Title: LOC100784434 (Phospholipase D), Glycine max

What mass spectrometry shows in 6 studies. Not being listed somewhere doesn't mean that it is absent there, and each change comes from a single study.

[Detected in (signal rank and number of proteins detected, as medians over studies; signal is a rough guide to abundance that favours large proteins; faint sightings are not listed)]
  root: rank 150 of 5500 (1 study)
  leaf (Glycine max with Tetranychus urticae): rank 480 of 840 (1 study)
  leaf: rank 1100 of 1800 (4 studies, 330 to 1200)
  radicle: rank 1900 of 3100 (1 study)

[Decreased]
  low phosphate vs high phosphate [first trifoliate leaves of soybean (Williams 82) seedlings grown hydroponically]: 1.6-fold (n=3)